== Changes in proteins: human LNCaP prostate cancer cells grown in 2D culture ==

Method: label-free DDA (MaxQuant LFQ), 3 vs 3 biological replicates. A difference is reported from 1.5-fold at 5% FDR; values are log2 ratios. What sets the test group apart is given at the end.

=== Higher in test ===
Gene	Protein	Log2 ratio	Replicates agreeing	q
SQOR	Sulfide:quinone oxidoreductase, mitochondrial	+4.3	3/3	0.0008
LCP1	Plastin-2	+2.5	3/3	0.04
AMACR	Alpha-methylacyl-CoA racemase	+2.4	3/3	0.02
HIBCH	3-hydroxyisobutyryl-CoA hydrolase, mitochondrial	+2.3	3/3	0.01
ATP1B1	Sodium/potassium-transporting ATPase subunit beta-1	+2.3	3/3	0.002
DECR2	Peroxisomal 2,4-dienoyl-CoA reductase [(3E)-enoyl-CoA-producing]	+1.9	3/3	0.009
TSPO	Translocator protein	+1.8	3/3	0.01
DECR1	2,4-dienoyl-CoA reductase [(3E)-enoyl-CoA-producing], mitochondrial	+1.8	3/3	0.02
GPD2	Glycerol-3-phosphate dehydrogenase, mitochondrial	+1.7	3/3	0.009
EPHX1	Epoxide hydrolase 1	+1.6	3/3	0.002
HSD17B8	(3R)-3-hydroxyacyl-CoA dehydrogenase	+1.6	3/3	0.03
GLG1	Golgi apparatus protein 1	+1.5	3/3	0.02
SLC1A5	Neutral amino acid transporter B(0)	+1.5	3/3	0.03
EZR	Ezrin	+1.5	3/3	0.01
MYO1C	Unconventional myosin-Ic	+1.5	3/3	0.01
SCARB2	Lysosome membrane protein 2	+1.5	3/3	0.03
VAPA	Vesicle-associated membrane protein-associated protein A	+1.5	3/3	0.03
GLYATL1	Glycine N-acyltransferase-like protein 1	+1.4	3/3	0.02
SLC25A1	Tricarboxylate transport protein, mitochondrial	+1.4	3/3	0.03
NIPSNAP3A	Protein NipSnap homolog 3A	+1.4	3/3	0.03
CYB5R3	NADH-cytochrome b5 reductase 3	+1.4	3/3	0.03
LDHD	Probable D-lactate dehydrogenase, mitochondrial	+1.4	3/3	0.04
DSP	Desmoplakin	+1.2	3/3	0.04
SUCLA2	Succinate--CoA ligase [ADP-forming] subunit beta, mitochondrial	+1.2	3/3	0.03
DARS2	Aspartate--tRNA ligase, mitochondrial	+1.2	3/3	0.04
ERGIC1	Endoplasmic reticulum-Golgi intermediate compartment protein 1	+1.2	3/3	0.04
BCAP31	B-cell receptor-associated protein 31	+1.2	3/3	0.04
ME2	NAD-dependent malic enzyme, mitochondrial	+1.2	3/3	0.04
IDH2	Isocitrate dehydrogenase [NADP], mitochondrial	+1.1	3/3	0.009
FAH	Fumarylacetoacetase	+1.1	3/3	0.04
FLOT1	Flotillin-1	+1.1	3/3	0.04
FOLH1/FOLH1B	Glutamate carboxypeptidase 2	+1.1	3/3	0.04
NADK2	NAD kinase 2, mitochondrial	+1.1	3/3	0.03
DPYSL2	Dihydropyrimidinase-related protein 2	+1.1	3/3	0.04
PYGB	Glycogen phosphorylase, brain form	+1.1	3/3	0.03
CTSB	Cathepsin B	+1.1	3/3	0.04
UBA2	SUMO-activating enzyme subunit 2	+1.1	3/3	0.05
ALDH3A2	Aldehyde dehydrogenase family 3 member A2	+1.0	3/3	0.03
TST	Thiosulfate sulfurtransferase	+1.0	3/3	0.03
IARS2	Isoleucine--tRNA ligase, mitochondrial	+1.0	3/3	0.04
PCBD1	Pterin-4-alpha-carbinolamine dehydratase	+1.0	3/3	0.04
UFL1	E3 UFM1-protein ligase 1	+1.0	3/3	0.05
NUDT19	Acyl-coenzyme A diphosphatase NUDT19	+1.0	3/3	0.04
OCIAD2	OCIA domain-containing protein 2	+1.0	3/3	0.05
SEC23A	Protein transport protein Sec23A	+1.0	3/3	0.04
GAGE2E/GAGE12F/GAGE12I/…	G antigen 2E	+0.9	3/3	0.04
GLUD1/GLUD2	Glutamate dehydrogenase 1, mitochondrial	+0.9	3/3	0.03
MYH9	Myosin-9	+0.9	3/3	0.03
ATAD3A/ATAD3B	ATPase family AAA domain-containing protein 3A	+0.9	3/3	0.04
TOR1AIP1	Torsin-1A-interacting protein 1	+0.9	3/3	0.04
USP5	Ubiquitin carboxyl-terminal hydrolase 5	+0.9	3/3	0.04
THNSL1	Threonine synthase-like 1	+0.8	3/3	0.04
VDAC2	Non-selective voltage-gated ion channel VDAC2	+0.8	3/3	0.03
FLNB	Filamin-B	+0.7	3/3	0.04
TUFM	Elongation factor Tu, mitochondrial	+0.7	3/3	0.04
HADHA	Trifunctional enzyme subunit alpha, mitochondrial	+0.7	3/3	0.04

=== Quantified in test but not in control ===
Gene name	Protein	Replicates detected
DHCR7	7-dehydrocholesterol reductase	3/3
THBS1	Thrombospondin-1	3/3
PTGR2	Prostaglandin reductase 2	3/3
SDR39U1	Epimerase family protein SDR39U1	3/3
MRPL53	Large ribosomal subunit protein mL53	3/3

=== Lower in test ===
Symbol	Description	Log2 ratio	Replicates agreeing	q
DHX36	ATP-dependent DNA/RNA helicase DHX36	-2.9	3/3	0.04
UAP1	UDP-N-acetylhexosamine pyrophosphorylase	-2.3	3/3	0.04
PDLIM5	PDZ and LIM domain protein 5	-2.2	3/3	0.04
SARG	Specifically androgen-regulated gene protein	-1.8	2/2	0.01
GALK1	Galactokinase	-1.6	3/3	0.02
TPT1	Translationally-controlled tumor protein	-1.4	3/3	0.02
PRUNE2	Protein prune homolog 2	-1.4	3/3	0.02
NASP	Nuclear autoantigenic sperm protein	-1.3	3/3	0.01
VTA1	Vacuolar protein sorting-associated protein VTA1 homolog	-1.3	3/3	0.03
RPL37A	Large ribosomal subunit protein eL43	-1.2	3/3	0.03
NAP1L1	Nucleosome assembly protein 1-like 1	-1.2	3/3	0.03
GLO1	Lactoylglutathione lyase	-1.2	3/3	0.03
CFL2	Cofilin-2	-1.1	3/3	0.04
MAT2B	Methionine adenosyltransferase 2 subunit beta	-1.1	3/3	0.03
RPS7	Small ribosomal subunit protein eS7	-1.1	3/3	0.03
USP15	Ubiquitin carboxyl-terminal hydrolase 15	-1.1	3/3	0.04
SNRPA	U1 small nuclear ribonucleoprotein A	-1.0	3/3	0.05
EIF3H	Eukaryotic translation initiation factor 3 subunit H	-1.0	3/3	0.04
NUFIP2	FMR1-interacting protein NUFIP2	-0.9	3/3	0.04
TXNDC17	Thioredoxin domain-containing protein 17	-0.9	3/3	0.04
RPL22L1	Ribosomal protein eL22-like	-0.9	2/2	0.04
CPNE3	Copine-3	-0.9	3/3	0.03
NUDT21	Cleavage and polyadenylation specificity factor subunit 5	-0.9	3/3	0.05
COASY	Bifunctional coenzyme A synthase	-0.9	3/3	0.04
CLTA	Clathrin light chain A	-0.8	3/3	0.04
HMGB1/HMGB1P1	High mobility group protein B1	-0.8	3/3	0.04

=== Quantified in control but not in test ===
Symbol	Protein	Replicates detected
CTNNA2	Catenin alpha-2	3/3
KLK3	Prostate-specific antigen	3/3
TMEM205	Transmembrane protein 205	3/3
NT5C3A	Cytosolic 5'-nucleotidase 3A	3/3
EEA1	Early endosome antigen 1	3/3
LANCL1	Glutathione S-transferase LANCL1	3/3

What differed: apalutamide-resistant vs parental. Apalutamide is a second-generation androgen receptor (AR) antagonist. An apalutamide-resistant LNCaP line was established by growing cells in 10 µM apalutamide and expanding a clonal surviving population, which is maintained in the drug; it was compared with parental LNCaP by label-free proteomics of monolayer cultures.

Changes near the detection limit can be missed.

Several enzymes of fatty acid and branched-chain catabolism rise, including both 2,4-dienoyl-CoA reductases (mitochondrial DECR1 and peroxisomal DECR2), HIBCH and AMACR, a known prostate cancer marker. The androgen-regulated proteins KLK3 (PSA) and SARG drop or were not detected, in line with blocked AR signalling. Because the resistant line derives from a single clone, some differences may reflect clonal variation rather than resistance itself.